## Triticum aestivum TaMDC1, Cysteine proteinase inhibitor [Q1XHC6]

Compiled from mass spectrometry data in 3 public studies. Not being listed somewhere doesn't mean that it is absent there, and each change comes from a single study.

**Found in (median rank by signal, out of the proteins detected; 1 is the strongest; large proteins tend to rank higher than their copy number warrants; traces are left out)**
root — rank 740 of 6100 (1 study)
wheat flour — rank 470 of 1900 (1 study)
leaf — rank 2100 of 4100 (1 study)
sourdough (microbial community with Triticum aestivum) — rank 1700 of 2500 (1 study)

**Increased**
drought (20% PEG-6000, 8 days) vs control [leaves of hydroponically grown wheat seedlings (cultivar Leningradskaya 6)]: 1.7× (n=3)